**LOC100809495 Lipoyl-binding domain-containing protein, Glycine max**

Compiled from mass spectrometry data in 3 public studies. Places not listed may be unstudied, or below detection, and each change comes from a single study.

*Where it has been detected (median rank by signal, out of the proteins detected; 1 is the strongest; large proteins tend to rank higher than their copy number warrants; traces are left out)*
- root	rank 1200 of 5500 (1 study)
- radicle	rank 1300 of 3100 (1 study)
- leaf	rank 1200 of 1900 (1 study)